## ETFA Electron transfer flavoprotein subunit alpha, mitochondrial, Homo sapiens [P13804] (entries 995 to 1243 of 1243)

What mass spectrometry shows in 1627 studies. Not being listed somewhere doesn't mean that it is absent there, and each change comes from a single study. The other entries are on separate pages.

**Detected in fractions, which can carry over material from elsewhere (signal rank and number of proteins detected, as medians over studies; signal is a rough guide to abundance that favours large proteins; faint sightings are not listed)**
- KG-1a cells, SMA-resistant membranes; rank 670 of 2700 (1 study)
- pancreatic cancer cell lines, cell surface; rank 800 of 3600 (1 study)
- pancreatic cancer cell lines, nucleus; rank 730 of 2800 (1 study)
- plasma cells, cell surface; rank 820 of 3500 (1 study)
- RS4;11 cells, cell surface; rank 730 of 2600 (1 study)
- fibroblasts, nucleus; rank 1200 of 6600 (1 study)
- SU-DHL-5 cells, chromatin; rank 830 of 3400 (1 study)
- HCT116 cells, membranes; rank 700 of 2400 (1 study)
- BLaER1 cells, chromatin; rank 1000 of 4800 (1 study)
- RPMI 8226 cells, cell surface; rank 860 of 3400 (1 study)
- fibroblasts, nucleus (Homo sapiens with Murine respirovirus); rank 1200 of 6600 (1 study)
- N/TERT keratinocytes, cell surface; rank 820 of 2800 (1 study)
- SK-N-AS cells, plasma membrane; rank 1100 of 4400 (1 study)
- HBEC34-KT cells, culture medium; rank 1300 of 5000 (1 study)
- SK-N-BE(2)-C cells, plasma membrane; rank 1400 of 4900 (1 study)

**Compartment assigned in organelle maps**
- mitochondrion; U2OS cells, NCI-H1975 cells, NCI-H2009 cells, NCI-H727 cells, Flp-In 293 cells, MRC-5 cells, fibroblasts, liver, HEK293 cells, SGBS adipocytes, THP-1 cells, iNeurons, iPSC-CMs, CFBE41o- cells, A549 cells

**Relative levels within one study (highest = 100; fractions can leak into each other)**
- MCF7 cells 100, HCC1937 cells 93, LCC2 cells 88, HCC70 cells 87, down to BT-549 cells 50
- HCC1419 cells 100, MCF7 cells 83, T47D cells 71, BT-20 cells 69, down to HCC1143 cells 38
- cortical neurons 100, neural progenitor cells 80, induced pluripotent stem cells 41
- hepatocytes 100, Kupffer cells 33, hepatic stellate cells 6, liver sinusoidal endothelial cells 4
- HT-29 cells 100, RKO cells 28, induced pluripotent stem cells 21
- A-498 cells 100, Caki-2 cells 77, ACHN cells 54, ECRF24 cells 48, down to Caki-1 cells 6
- BEL-1 cells cell surface 100, EBV B lymphoblastoid cells cell surface 64, KOPN-8 cells cell surface 62, RS4;11 cells cell surface 49, down to TOM-1 cells cell surface 9
- ML-2 cells 100, HL-60 cells 94, MM1 cells 93, OCI-AML3 cells 86, down to NB4 cells 33
- Kasumi-10 cells 100, COG-LL-394h cells 91, LC4-1 cells 83, MHH-CALL-4 cells 82, down to RPMI-8402 cells 30
- TT cells 100, KYSE-270 cells 41, SU.86.86 cells 38, COR-L24 cells 30
- Caco-2 cells membranes 100, SK-BR-3 cells membranes 10, PNT2 cells membranes 3
- MKN cells 100, NUGC cells 74, HFE cells 30
- fractions of trophectoderm stem cells: nanovesicles 100, whole 37, extracellular vesicles 11
- CAL-33 cells 100, HEK293T cells 72, SK-N-AS cells 62, Jurkat cells 49
- adipocytes 100, stromal vascular fraction 28, white adipose tissue 24
- HuH-1 cells 100, HepG2 cells 70, Hep3B cells 67, Huh7 cells 64, down to HLF cells 18
- K562 cells 100, MCF7 cells 78, NCI-H2030 cells 56, NCI-H1975 cells 53, down to Jurkat cells 22
- Panc 10.05 cells 100, AsPC-1 cells 59, MIA PaCa-2 cells 59, HPAC cells 43, down to PANC-1 cells 13
- LNCaP cells 100, HepG2 cells 60, A549 cells 31, MCF7 cells 25, down to U2OS cells 7
- HuH-1 cells 100, HepG2 cells 70, Hep3B cells 66, Huh7 cells 63, down to HLF cells 17
- NCI-H1437 cells culture medium 100, NCI-H1975 cells culture medium 24, NCI-H23 cells culture medium 19
- CaOV3 cells 100, SK-OV-3 cells 77, OVSAHO cells 73, IGROV1 cells 70, down to JHOC-5 cells 21
- bone marrow reticulocytes 100
- fractions of neural stem cells: cytosol 100, whole 85, nucleus 25
- K562 cells 100, MOLM-16 cells 52, NOMO-1 cells 48
- MCF10A cells 100, BT-549 cells 28, MDA-MB-231 cells 18
- fractions of HEK293T cells: whole 100, microsomes 30, REEP5-positive ER membrane vesicles 26
- fractions of HEK293T cells: SEC61b-positive ER membrane vesicles 100, whole 69, microsomes 18
- fractions of MDA-MB-231 cells: motile vesicles 100, blebbisomes 28, large extracellular vesicles 15, small extracellular vesicles 5

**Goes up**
- 6 Gy irradiation (48 h) vs untreated, in PBRM1 knockout cells [human 1BR3-hTERT immortalized fibroblasts]: 1.4x (n=2)
- CHIR99021 vs untreated [concentrated conditioned medium of human bone marrow-derived multipotent stromal cells cultured in serum-free medium]: 2x (n=4)
- cortical organoids (IDMA medium) vs undifferentiated iPSCs [10-week cortical organoids differentiated from human induced pluripotent stem cells vs human induced pluripotent stem cells (UCLiOO017-A-1 line)]: 2.5x (n=3)
- cortical organoids (BrainPhys medium) vs undifferentiated iPSCs [10-week cortical organoids differentiated from human induced pluripotent stem cells vs human induced pluripotent stem cells (UCLiOO017-A-1 line)]: 3.7x (n=3)
- conversion into adipocyte-like cells vs non-converted fibroblasts [normal human dermal fibroblasts cultured in vitro]: 1.6x (n=6)
- 30 days of differentiation vs undifferentiated stem cells [human neocortex-derived neuroepithelial stem cell cultures]: 2.5x (n=3)
- 60 days of differentiation vs undifferentiated stem cells [human neocortex-derived neuroepithelial stem cell cultures]: 4x (n=3)
- 90 days of differentiation vs undifferentiated stem cells [human neocortex-derived neuroepithelial stem cell cultures]: 3.9x (n=3)
- 120 days of differentiation vs undifferentiated stem cells [human neocortex-derived neuroepithelial stem cell cultures]: 4.6x (n=2)
- rosiglitazone vs solvent control [adipocytes differentiated in culture from stromal vascular fraction cells of human subcutaneous adipose tissue]: 7x (n=7)
- Barrett's esophagus vs normal esophagus [esophageal biopsies from humans]: 1.7x (n=5)
- STIL vs FOXJ1-negative epithelium [laser-microdissected epithelial cells from human fallopian tube lesions and high-grade serous carcinoma]: 1.6x (n=8)
- HSV-1 infection 72 h vs 0 h [human gingival fibroblasts cultured in vitro]: 1.6x (n=3)
- gefitinib-resistant HCC827/GR vs parental HCC827 [human HCC827 lung adenocarcinoma cells]: 1.5x (n=3)
- day 11 vs day 7 of culture [human hematopoietic stem cells cultured ex vivo]: 1.8x (n=4)
- day 12 of hepatogenic differentiation vs day 0 undifferentiated [human induced pluripotent stem cells undergoing hepatogenic differentiation]: 3.5x (n=4)
- day 12 of HC3X differentiation vs day 0 undifferentiated [human induced pluripotent stem cells undergoing hepatogenic differentiation]: 6.5x (n=4)
- day 20 of HC3X differentiation vs day 0 undifferentiated [human induced pluripotent stem cells undergoing hepatogenic differentiation]: 8.5x (n=4)
- narciclasine (24 h) vs DMSO [human HMC3 microglial cells]: 1.6x (n=3)
- Torin2 (24 h) vs DMSO [human HMC3 microglial cells]: 1.5x (n=3)
- ionizing radiation-induced senescence vs proliferating cells [human hTERT RPE-1 retinal pigment epithelial cells]: 1.5x (n=4)
- day 7 vs day 0 of differentiation [human imBMEP-A immortalized bone marrow erythroid progenitor cells]: 1.9x (n=8)
- PHLDA1 silencing vs control shRNA [human IMR-32 neuroblastoma cells stably transduced with shRNA lentivirus]: 1.9x (n=5)
- replicative senescent vs proliferative [NP-40-insoluble fraction of human IMR90 lung fibroblasts]: 1.6x (n=4)
- replicative senescent vs proliferative, both ATP-supplemented [NP-40-insoluble fraction of human IMR90 lung fibroblasts]: 1.7x (n=4)
- replicative senescent vs proliferative, both ATP-supplemented [NP-40-soluble fraction of human IMR90 lung fibroblasts]: 1.5x (n=4)
- Inflachromene (5 days) vs untreated [proliferative early-passage human IMR90 lung fibroblasts]: 1.8x (n=3)
- induced hepatocytes vs iPSCs, both control [induced hepatocytes differentiated from human iPSCs in culture vs human induced pluripotent stem cells]: 5.5x (n=5)
- Ngn2-induced neurons (18 days) vs hiPSCs [human hiPSC-derived Ngn2-induced neurons vs human hiPSCs]: 1.7x (n=2)
- differentiation time point 10 vs time point 1 [human iPSC-derived NGN2-induced glutamatergic neurons]: 2.3x (n=2)
- day 2 vs day 0 of neuronal differentiation [H9 human embryonic stem cells differentiating into induced neurons by NGN2 induction]: 1.3x (n=2)
- day 4 vs day 0 of neuronal differentiation [H9 human embryonic stem cells differentiating into induced neurons by NGN2 induction]: 1.5x (n=2)
- day 8 vs day 0 of neuronal differentiation [H9 human embryonic stem cells differentiating into induced neurons by NGN2 induction]: 1.6x (n=2)
- day 10 vs day 0 of neuronal differentiation [H9 human embryonic stem cells differentiating into induced neurons by NGN2 induction]: 1.6x (n=2)
- day 12 vs day 0 of neuronal differentiation [H9 human embryonic stem cells differentiating into induced neurons by NGN2 induction]: 1.5x (n=2)
- 9 days of differentiation vs undifferentiated iPSCs [human iPSC-derived NGN2-induced glial-free excitatory neurons (igNeurons) differentiated from iPSCs]: 3.6x (n=3)
- day 40 neurons vs undifferentiated iPSCs [human iPSC-derived NGN2-induced glial-free excitatory neurons (igNeurons) differentiated from iPSCs]: 3x (n=3)
- day 7 of neuronal induction vs undifferentiated iPSCs [human iPSC-derived cells carrying doxycycline-inducible NGN2, cultured feeder-free]: 3.1x (n=3)
- day 14 of neuronal induction vs undifferentiated iPSCs [human iPSC-derived cells carrying doxycycline-inducible NGN2, cultured feeder-free]: 3.2x (n=3)
- aneurysm tissue without thrombus vs control aorta [infrarenal abdominal aorta tissue from human adults]: 1.5x (n=5)
- JC polyomavirus infection (day 21) vs mock infection [small extracellular vesicles from the supernatant of human iPSC-derived astrocytes]: 1.9x (n=4)
- day 60 vs day 5 of maturation, wild type [human iPSC-derived cardiomyocytes]: 11x (n=3)
- day 60 vs day 5 of maturation, cTnC D65A mutant [human iPSC-derived cardiomyocytes]: 5.8x (n=3)
- day 17 of differentiation vs day 0 [human induced pluripotent stem cells differentiated into keratinocytes in culture]: 2.1x (n=5)
- day 3 of neuronal differentiation vs undifferentiated iPSCs [human KOLF2.1J iPSCs differentiated into neurons in culture]: 1.5x (n=5)
- day 7 of neuronal differentiation vs undifferentiated iPSCs [human KOLF2.1J iPSCs differentiated into neurons in culture]: 1.9x (n=5)
- day 10 of neuronal differentiation vs undifferentiated iPSCs [human KOLF2.1J iPSCs differentiated into neurons in culture]: 2.3x (n=5)
- day 14 of neuronal differentiation vs undifferentiated iPSCs [human KOLF2.1J iPSCs differentiated into neurons in culture]: 2.5x (n=5); this study has 2 more such comparisons
- day 5 vs day 0 of doxycycline-induced NGN3 differentiation [human NGN3-inducible iPSC-derived neurons (NGN3m line) differentiated in culture]: 2.6x (n=3)
- day 5 vs day 3 of doxycycline-induced NGN3 differentiation [human NGN3-inducible iPSC-derived neurons (NGN3m line) differentiated in culture]: 1.9x (n=3)
- day 7 of differentiation vs day 0 iPSCs [human Ff-I01 iPSCs differentiated into hepatocyte-like cells in 2D culture]: 1.5x (n=3)
- day 9 of differentiation vs day 0 iPSCs [human Ff-I01 iPSCs differentiated into hepatocyte-like cells in 2D culture]: 1.5x (n=3)
- day 11 of differentiation vs day 0 iPSCs [human Ff-I01 iPSCs differentiated into hepatocyte-like cells in 2D culture]: 2.6x (n=3)
- day 13 of differentiation vs day 0 iPSCs [human Ff-I01 iPSCs differentiated into hepatocyte-like cells in 2D culture]: 4.7x (n=3); this study has 2 more such comparisons
- basal-out suspension culture vs Matrigel culture, both in differentiation medium for 6 days [human jejunal enteroids derived from adult stem cells]: 1.5x (n=4)
- apical-out suspension culture vs Matrigel culture, both in differentiation medium for 6 days [human jejunal enteroids derived from adult stem cells]: 1.8x (n=4)
- PMA vs untreated, in SNORD127-inactivated cells [human K562 cells with SNORD127 gene inactivated]: 1.9x (n=3)
- PMA vs untreated, in SNORD98-inactivated cells [human K562 cells with SNORD98 gene inactivated]: 1.7x (n=4)
- PMA vs untreated, in SNORD91A-inactivated cells [human K562 cells with SNORD91A gene inactivated]: 1.9x (n=4)
- differentiation day 1 (24 h) vs proliferating myoblasts (day -1) [immortalized human KM155C25 skeletal muscle satellite cells]: 1.4x (n=3)
- differentiation day 2 (48 h) vs proliferating myoblasts (day -1) [immortalized human KM155C25 skeletal muscle satellite cells]: 1.4x (n=3)
- differentiation day 3 (72 h) vs proliferating myoblasts (day -1) [immortalized human KM155C25 skeletal muscle satellite cells]: 1.4x (n=3)
- differentiation day 4 (96 h) vs proliferating myoblasts (day -1) [immortalized human KM155C25 skeletal muscle satellite cells]: 1.5x (n=3)
- hepatocellular carcinoma vs intrahepatic cholangiocarcinoma on normal liver [fresh-frozen tumour tissue from patients with liver or bile duct cancers]: 4x (n=6)
- LNCaP prostate cancer cells vs benign RWPE-1 cells, both in MEM [human LNCaP prostate cancer cells vs human RWPE-1 benign prostate epithelial cells]: 2.2x (n=3)
- compound T (48 h) vs DMSO [human LNCaP cells]: 1.5x (n=3)
- day 15 of differentiation vs day 0, wild type [human LUHMES cells differentiated towards neurons in culture]: 1.7x (n=3)
- tamoxifen-resistant (TAMR) vs parental, both serum-starved and unstimulated [human MCF7 breast cancer cells]: 1.7x (n=3)
- palbociclib (7 days) vs DMSO, in serum-containing medium [human MDA-MB-231 breast cancer cells]: 2.7x (n=2)
- palbociclib (7 days) vs DMSO, serum-free medium for the last 24 h [human MDA-MB-231 breast cancer cells]: 2.7x (n=3)
- radioresistant vs parental (radiosensitive) [human MDA-MB-231 triple-negative breast cancer cells]: 2.1x (n=3)
- neural progenitor cells vs pluripotent stem cells [neural progenitor cells differentiated from human induced pluripotent stem cells vs human induced pluripotent stem cells]: 2x (n=6)
- doxycycline-induced CDS2 knockout vs DMSO vehicle [human OMM2.5 uveal melanoma cells expressing Cas9 with a doxycycline-inducible CDS2 sgRNA]: 1.3x (n=3)
- PRLX-93936 (500 nM, 10 h) vs DMSO [human PANC-1 pancreatic cancer cells]: 1.7x (n=3)
- day 59 duct-like organoids vs day 13 pancreatic progenitors [pancreatic cells differentiated in vitro from human embryonic stem cell line HUES8]: 1.6x (n=3)
- 500 nM brequinar (7 days) vs DMSO [human PaTu-8902 pancreatic cancer cells]: 1.6x (n=3)
- 5 uM brequinar (7 days) vs DMSO [human PaTu-8902 pancreatic cancer cells]: 1.7x (n=3)
- 5 uM brequinar (24 h) vs DMSO [human PaTu-8988T pancreatic cancer cells]: 1.5x (n=3)
- day 8 vs day 0 of neuronal induction, 2D culture [human ReNcell neural stem cells differentiated into neurons]: 1.5x (n=2)
- day 18 vs day 0 of neuronal induction, 2D culture [human ReNcell neural stem cells differentiated into neurons]: 2.2x (n=2)
- day 3 vs day 0 of neuronal induction, 3D culture [human ReNcell neural stem cells differentiated into neurons]: 1.4x (n=2)
- day 8 vs day 0 of neuronal induction, 3D culture [human ReNcell neural stem cells differentiated into neurons]: 1.7x (n=2)
- day 18 vs day 0 of neuronal induction, 3D culture [human ReNcell neural stem cells differentiated into neurons]: 1.8x (n=2)
- rosiglitazone vs DMSO (8 days) [in vitro differentiated human SGBS adipocytes]: 1.6x (n=3)
- differentiation for 10 days vs undifferentiated, wild type [human SH-SY5Y neuroblastoma cells]: 2.2x (n=3)
- long-term endurance training vs untrained, in men [vastus lateralis skeletal muscle of adult men]: 1.5x (n=9)
- long-term endurance training vs untrained, in women [vastus lateralis skeletal muscle of adult women]: 1.6x (n=8)
- MZ1-resistant vs parental [human SUM159 breast cancer cells]: 1.5x (n=4)
- oxaliplatin vs untreated, both with OGT knockdown [human SW620 colorectal cancer cells]: 2.1x (n=3)
- SW620 vs SW480 cells [human SW620 colorectal adenocarcinoma cells vs human SW480 colorectal adenocarcinoma cells]: 1.7x (n=3)
- Semliki Forest virus infection vs mock [human THP-1 cells]: 1.9x (n=4)
- MVA infection (12 h) vs mock-infected (12 h) [PMA-differentiated human THP-1 macrophages]: 1.4x (n=2)
- MVA infection with cytosine arabinoside (12 h) vs mock-infected (12 h) [PMA-differentiated human THP-1 macrophages]: 1.4x (n=2)
- PMA-differentiated M0 macrophages vs undifferentiated THP-1 monocytes [PMA-differentiated human THP-1 macrophages vs human THP-1 cells]: 2.2x (n=3)
- 2% DMSO vs N2B27 medium without DMSO [human naive pluripotent stem cells differentiated in 2D culture toward trophectoderm]: 1.9x
- H2O2 (60 min) vs untreated [chromatin fraction of human U2OS cells]: 2.4x (n=4)
- DON vs untreated [human U937 promonocytic cells]: 1.3x (n=3)
- DON plus prostratin vs untreated [human U937 promonocytic cells]: 1.4x (n=3)

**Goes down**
- ulcerative colitis affected area vs control [ascending colon biopsies from pediatric patients]: 1.7x (n=30)
- EBV infection (2 days) vs uninfected [primary B cells isolated from human peripheral blood and cultured]: 1.6x (n=3)
- EBV infection (4 days) vs uninfected [primary B cells isolated from human peripheral blood and cultured]: 1.5x (n=3)
- EBV infection (7 days) vs uninfected [primary B cells isolated from human peripheral blood and cultured]: 1.4x (n=3)
- 7 days storage vs immediate processing, citrate tube [large extracellular vesicles isolated from blood plasma of healthy adults]: quantified only in Citrate 0 d (n=3)
- 50 µM morphine (24 h) vs untreated [extracellular vesicles released by primary human brain microvascular endothelial cells grown in culture]: 1.6x (n=3)
- BT-549 triple-negative breast cancer cells vs non-tumorigenic MCF-10A cells [human BT-549 breast cancer cells vs human MCF-10A breast epithelial cells]: 3.5x (n=9)
- colorectal cancer vs adenoma [colorectal carcinoma tissue vs colorectal adenoma tissue]: 1.7x (n=30)
- ATP5MG-tFT vs ILE-Deg-tFT expression [human HEK293 Flp-In T-REx cells]: 1.5x (n=4)
- HNF4A DNA-binding domain deletion vs wild type, at day 9 [hepatic progenitor cells (day 9 of differentiation) derived from human embryonic stem cells]: 3.6x (n=4)
- HNF4A DNA-binding domain deletion vs wild type, at day 16 [immature hepatocytes (day 16 of differentiation) derived from human embryonic stem cells]: 4.3x (n=4)
- MYLIP knockdown vs non-targeting control [lysosomes isolated by Lyso-IP from human K562 CRISPRi cells (total lysosomal extract)]: 1.3x (n=3)
- diabetic kidney disease vs non-diseased kidney [formalin-fixed paraffin-embedded kidney explant tissue from humans]: 1.6x (n=5)
- day 34 vs day 22 of differentiation [kidney organoids differentiated from human induced pluripotent stem cells]: 1.6x (n=3)
- TGF-β1 (96 h) vs untreated [culture medium of human kidney PDGFRβ+ mesenchymal cells]: 1.3x (n=3)
- hepatocellular carcinoma tumor vs adjacent non-tumor tissue [liver tissue from patients with hepatocellular carcinoma]: 2.2x (n=124)
- hepatocellular carcinoma tumor vs matched adjacent non-tumor tissue [liver tissue of hepatocellular carcinoma patients]: 1.8x (n=8)
- lymphocyte-rich hepatocellular carcinoma vs adjacent normal tissue [formalin-fixed paraffin-embedded liver tissue from patients with hepatocellular carcinoma]: 1.6x (n=13)
- severe alcohol-related hepatitis vs healthy liver [RIPA-soluble protein fraction of human liver tissue]: 1.7x (n=11)
- CL1-5 cell line vs CL1-0 cell line [membrane proteins from human lung adenocarcinoma cell lines]: 4.5x (n=3)
- large cell neuroendocrine carcinoma vs adenocarcinoma [early-stage non-small cell lung cancer tumours]: 1.4x (n=10)
- A-83-01 vs no inhibitor, both with TGFb [human LX2 hepatic stellate cells]: 1.5x (n=3)
- doxycycline-induced expanded PABPN1 (Ala16) vs vehicle [insoluble fraction of human MB135 myoblasts with inducible PABPN1 Ala16]: 2.8x (n=3)
- TR-57 (150 nM, 48 h) vs DMSO vehicle [human MDA-MB-231 triple-negative breast cancer cells]: 4.7x (n=11)
- MDA-MB-231 triple-negative breast cancer cells vs non-tumorigenic MCF-10A cells [human MDA-MB-231 breast cancer cells vs human MCF-10A breast epithelial cells]: 5.4x (n=9)
- E14 (1 µM, 18 h) vs DMSO [human MM.1S multiple myeloma cells]: 2x (n=4)
- PC3 prostate cancer cells vs benign RWPE-1 cells, both in MEM [human PC3 prostate cancer cells vs human RWPE-1 benign prostate epithelial cells]: 2.3x (n=3)
- STAU1 knockdown vs control [human RD embryonal rhabdomyosarcoma cells]: 1.6x (n=3)
- differentiated vs undifferentiated, wild type [human SH-SY5Y neuroblastoma cells]: 1.6x (n=3)
- ST8Sia2 siRNA silencing vs transfection reagent alone, both infected with T. cruzi [human SH-SY5Y neuroblastoma cells infected with Trypanosoma cruzi]: 1.9x (n=3)
- 2 days after wounding vs 1 day after wounding [full-thickness skin biopsies from leg wounds of healthy older adults]: 1.7x (n=14)
- 7 days after wounding vs 1 day after wounding [full-thickness skin biopsies from leg wounds of healthy older adults]: 1.3x (n=14)
- periprosthetic joint infection vs non-infectious arthroplasty failure [sonicate fluid from arthroplasty components removed at revision surgery from people]: 1.8x (n=24)
- TNF plus cycloheximide (24 h) vs before treatment [culture supernatant of human THP-1 cells]: 1.8x (n=4)
- reconditioning with whole blood vs decellularized [tissue-engineered human veins]: 1.7x (n=15)
- severe obesity vs non-obese controls [visceral abdominal adipose tissue of adults]: 1.5x (n=16)

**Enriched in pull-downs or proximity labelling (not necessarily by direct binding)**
- NCAP-GFP-His pull-down vs GFP-His alone, both untreated [anti-His pull-downs from human A549 lung carcinoma cells transfected with GFP-His-tagged constructs]: quantified only in NCAP, untreated (n=3)
- calnexin-HA pull-down vs untagged-cell pull-down, mock-infected [anti-HA pull-downs of ER-enriched post-mitochondrial fractions from human A549 cells]: 4.2x (n=6)
- PHB2-BirA*-Flag pull-down vs BirA*-Flag alone [streptavidin pull-downs from human cultured cells expressing BirA*-Flag fusions]: 6.9x (n=3)
- BirA*-GR pull-down vs BirA* alone, both vehicle-treated [BioID streptavidin pull-downs of BirA*-GR from human Flp-In T-REx 293 cells vs streptavidin pull-downs of BirA* control from human Flp-In T-REx 293 cells]: 6.3x (n=2)
- PIH1D1 BioID vs EGFP BioID, with FBS [streptavidin pull-downs of BioID-labelled proteins from human Flp-In T-REx 293 cells]: 2.1x (n=3)
- FLAG-CLPX pull-down vs mitochondria-targeted FLAG-luciferase pull-down [anti-FLAG pull-downs from human FT293 cells expressing FLAG-CLPX vs anti-FLAG pull-downs from human FT293 cells expressing mitochondria-targeted FLAG-luciferase]: quantified only in CLPX bait (n=3)
- CD47 delta TM pull-down vs control vector [anti-HA pull-downs from human glioblastoma cells]: quantified only in CD47 delta TM (n=4)
- wild-type envelope pull-down vs control pull-down [anti-FLAG pull-downs from human HaCaT keratinocytes expressing FLAG-tagged dengue virus envelope protein]: 4.8x (n=3)
- E273T envelope pull-down vs control pull-down [anti-FLAG pull-downs from human HaCaT keratinocytes expressing FLAG-tagged dengue virus envelope protein]: 7x (n=3)
- TOM20-miniTurbo BioID vs CPT1A-miniTurbo BioID control [streptavidin pull-downs of biotinylated proteins from human HCT116 cells expressing endogenous miniTurbo fusions]: 7x (n=2)
- anti-p62 immunoprecipitation vs IgG control, parental cells with DMSO [immunoprecipitates from human HCT116 colon carcinoma cells]: quantified only in WT p62 DMSO (n=4)
- COX4-FLAG pull-down vs untagged control [anti-FLAG pull-downs from human HEK293 cells]: quantified only in COX4-FLAG WT (n=3)
- GTPBP8-BirA* vs mitochondrial targeting sequence-BirA* control [streptavidin pull-downs of biotinylated proteins from mitochondria of human HEK293 Flp-In T-REx cells expressing BirA* fusions]: 2.4x (n=3)
- GTPBP8 S124A-BirA* vs mitochondrial targeting sequence-BirA* control [streptavidin pull-downs of biotinylated proteins from mitochondria of human HEK293 Flp-In T-REx cells expressing BirA* fusions]: 2.5x (n=3)
- SLC6A8 wild-type pull-down vs GFP alone [Strep-Tactin pull-downs from human HEK293 Jump-In cells expressing Strep-HA tagged bait]: 15x (n=2)
- MTS-APEX2 labelling pull-down vs negative control [streptavidin pull-downs of biotin-labelled proteins from human HEK293 cells expressing mitochondrial matrix-targeted APEX2]: 23x (n=3)
- hydroxylamine-treated (S-palmitoylated protein enrichment) vs no hydroxylamine control [acyl-biotin exchange streptavidin pull-downs from human HEK293 cells]: 6.8x (n=4)
- HA-CCDC127 pull-down vs mock, both in FAM136A knockout cells [anti-HA immunoprecipitates from human HEK293 Flp-In T-REx FAM136A knockout cells grown on glucose]: quantified only in HA-CCDC127 (n=4)
- CPOX-HA pull-down vs mock [anti-HA pull-downs from human HEK293 cells]: 2.2x (n=4)
- TRMT112-BirA* pull-down vs eGFP-BirA* [BioID streptavidin pull-downs from human HEK293T cells]: 8.8x (n=5)
- Af1521 beads vs empty beads, with wild-type PARP14 expressed [Af1521 macrodomain pull-downs from human HEK293T cells expressing YFP-PARP14 vs empty control-bead pull-downs from human HEK293T cells expressing YFP-PARP14]: 2.7x (n=5, technical repeats)
- Af1521 beads vs empty beads, with macrodomain 1 mutant PARP14 expressed [Af1521 macrodomain pull-downs from human HEK293T cells expressing YFP-PARP14 vs empty control-bead pull-downs from human HEK293T cells expressing YFP-PARP14]: 2.7x (n=5, technical repeats)
- induced MC089-FLAG pull-down vs empty vector pull-down [anti-FLAG pull-downs from human HEK293T cells]: quantified only in MC089 induced (n=4)
- SunTag-tagged PFN1 M114T vs untagged PFN1 M114T [streptavidin pull-downs from methanol-fixed human HEK293T cells expressing profilin 1 variants, labelled in trans with antibody-APEX2]: 2.1x (n=3)
- TRIM24 pull-down vs IgG [RIME pull-downs from human MCF-7 cells]: quantified only in MCF-7 TRIM24 (n=4)
- endocytosed biotinylated capture vs control capture, hypoxia [streptavidin pull-downs from patient-derived glioblastoma culture U3017MG]: quantified only in Endocytosed hypoxia (n=3)

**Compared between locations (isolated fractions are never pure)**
- embryonal carcinoma cells vs foreskin fibroblasts [Homo sapiens]: 1.6x lower (n=3)
- late vs early endosomes, infected without amphotericin B [Homo sapiens A549 cells]: 2.1x higher (n=3)
- primary adipocytes vs stromal vascular fraction [Homo sapiens]: 3.3x higher (n=7)
- density fraction 4 (endo-lysosomal-enriched EVs) vs fraction 1 (plasma membrane-enriched EVs) [extracellular vesicles isolated by density gradient from postmortem brain tissue of individuals with Alzheimer's disease]: 2.4x lower (n=8)
- density fraction 7 (mitochondria-enriched EVs) vs fraction 4 (endo-lysosomal-enriched EVs) [extracellular vesicles isolated by density gradient from postmortem brain tissue of individuals with Alzheimer's disease]: 1.8x higher (n=8)
- immune-enriched vs tumor-enriched cellular neighborhood [archival FFPE triple-negative breast cancer tissue, laser-microdissected cellular neighborhoods]: 12x higher (n=4)
- membrane/organelle fraction vs cytosol, resting cells [Homo sapiens CD4+ T cells]: 5.4x higher (n=3)
- nucleus vs cytoplasm in mock-infected cells [Homo sapiens cultured cells]: 8.8x lower (n=4)
- fibroblasts vs embryonic stem cells [Homo sapiens]: 3.1x higher (n=3)
- fibroblasts vs iPSCs [Homo sapiens]: 1.4x higher (n=3)
- foreskin fibroblasts vs H9 embryonic stem cells [Homo sapiens]: 1.3x higher (n=3)
- foreskin fibroblasts vs HS980 embryonic stem cells [Homo sapiens]: 1.3x higher (n=3)
- nuclear vs cytoplasmic fraction, mock-infected [Homo sapiens foreskin fibroblasts]: 9.3x lower (n=3)
- nuclear fraction vs cytoplasmic fraction [Homo sapiens HEK293F cells]: 13x lower (n=4)
- microsomes vs cell lysate [human HEK293T cells expressing cleavable epitope-tagged REEP5]: 3.4x lower (n=3)
- microsomes vs cell lysate [human HEK293T cells expressing cleavable epitope-tagged SEC61b]: 4x lower (n=3)
- hepatic stellate cells vs hepatocytes [Homo sapiens]: 11x lower (n=3)
- HepG2 cells vs PH5CH hepatocytes [Homo sapiens]: 3.4x higher (n=3)
- HT-29 cells vs iPSCs [Homo sapiens]: 4.7x higher (n=3)
- Huh-7 Lunet hepatoma cells vs HEK293 cells [Homo sapiens]: 2.2x higher (n=4)
- HUVECs vs iPSCs [Homo sapiens]: 1.7x higher (n=3)
- neurites vs somata, wild-type ZNF804A [Homo sapiens iPSC-derived cortical neurons]: 1.6x lower (n=5)
- 100,000 g pellet vs 10,000 g pellet [extracellular vesicles from conditioned medium of human Jurkat cells]: 2.5x lower (n=3)
- KURAMOCHI vs CAOV3 cells [Homo sapiens]: 2x lower (n=6)
- liver sinusoidal endothelial cells vs hepatocytes [Homo sapiens]: 25x lower (n=3)
- MCF-7 vs HEK293 cells [Homo sapiens]: 3.2x higher (n=3)
- MoVes vs small EVs [extracellular vesicles from human MDA-MB-231 breast cancer cells]: 19x higher (n=3)
- extracellular vesicle fraction vs soluble factor fraction [serum-free conditioned medium of human MRC5 lung fibroblasts]: 2.5x higher (n=5)
- nucleus vs whole cell input [human neural stem cells]: 3.5x lower (n=4)
- nucleus vs cytosol [human neural stem cells]: 4x lower (n=4)
- stroma vs tumor epithelium [Homo sapiens]: 2.1x lower (n=15)
- PC3 vs 22RV1 cells, both vehicle controls in full medium [Homo sapiens]: 2.5x lower (n=2)
- RKO cells vs iPSCs [Homo sapiens]: 1.3x higher (n=3)
- type II vs type I fibers, before training [Homo sapiens skeletal muscle]: 1.7x lower (n=12)
- type II vs type I fibers, before training [Homo sapiens skeletal muscle]: 1.8x lower (n=12)
- fast-twitch vs slow-twitch fibers, before training [Homo sapiens skeletal muscle fibers]: 1.7x lower (n=5)
- subacromial bursa vs supraspinatus tendon [Homo sapiens]: 2.2x higher (n=7)
- small extracellular vesicles vs cell lysate [human SW480 colorectal cancer cells]: quantified only in SW480 lysate (n=3)
- small membrane-bound remnants vs cell lysate [human SW480 colorectal cancer cells]: 2.4x lower (n=3)
- large extracellular vesicles vs cell lysate [human SW620 colorectal cancer cells]: 4.6x lower (n=3)
- extracellular vesicles vs whole cell lysate [Homo sapiens trophectoderm stem cells]: 3.3x lower (n=6)
- type 2 vs type 1 fibres, before training [Homo sapiens]: 1.9x lower (n=4)
- visceral vs subcutaneous adipose tissue [Homo sapiens]: 1.7x higher (n=32)

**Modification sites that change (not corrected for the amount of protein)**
- S190 phosphorylation (P13804): vvDD-IL2 vaccinia virus infection vs mock [human PANC-1 pancreatic carcinoma cells]: 1.8x higher (n=4)